## B2R7C2 (cDNA, FLJ93375, highly similar to Homo sapiens ZW10, kinetochore associated, homolog (Drosophila) (ZW10), mRNA), Homo sapiens

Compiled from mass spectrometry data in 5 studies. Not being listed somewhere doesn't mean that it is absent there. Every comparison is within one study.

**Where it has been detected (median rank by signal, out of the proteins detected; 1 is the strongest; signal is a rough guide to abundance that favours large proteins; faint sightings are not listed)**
  gingival fibroblasts (Homo sapiens with Human alphaherpesvirus 1)  rank 1700 of 5200 (1 study)
  T2 cells  rank 1700 of 4700 (1 study)
  hTERT-BJ-5ta fibroblasts  rank 1400 of 2300 (1 study)
  craniopharyngioma  rank 2400 of 5300 (1 study)
  coronary artery smooth muscle cells  rank 2300 of 3800 (1 study)